**PRP19 Pre-mRNA-processing factor 19, Oryza sativa**

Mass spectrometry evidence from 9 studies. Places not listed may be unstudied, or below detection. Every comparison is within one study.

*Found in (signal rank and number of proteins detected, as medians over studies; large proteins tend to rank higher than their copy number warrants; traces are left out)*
• leaf (Oryza sativa with Magnaporthe oryzae)	#220 of 2300 (1 study)
• shoot	#560 of 4300 (1 study)
• leaf	#930 of 6800 (6 studies, 560 to 4000)
• shoot (Oryza sativa with Rhizoctonia solani)	#780 of 4300 (1 study)
• cultured cells	#690 of 1900 (1 study)
• seedling	#1100 of 4200 (1 study)
• seed	#2000 of 6000 (1 study)

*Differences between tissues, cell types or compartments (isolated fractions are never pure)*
• Oryza sativa | seed vs leaf | 2.3x lower (n=3)